Title: Caenorhabditis elegans efa-6 Exchange factor for Arf-6 [G5EET6]

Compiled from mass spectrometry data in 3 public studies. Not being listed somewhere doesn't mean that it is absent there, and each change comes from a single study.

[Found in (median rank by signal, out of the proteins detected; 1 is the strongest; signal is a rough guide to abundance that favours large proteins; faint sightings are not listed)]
• young adult | rank 2400 of 5400 (1 study)
• L4 larva | rank 3900 of 6000 (1 study)

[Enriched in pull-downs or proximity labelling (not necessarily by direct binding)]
• UFD-3 TurboID pull-down vs no TurboID control [streptavidin pull-downs from Caenorhabditis elegans worms]: quantified only in UFD-3 TurboID (n=3)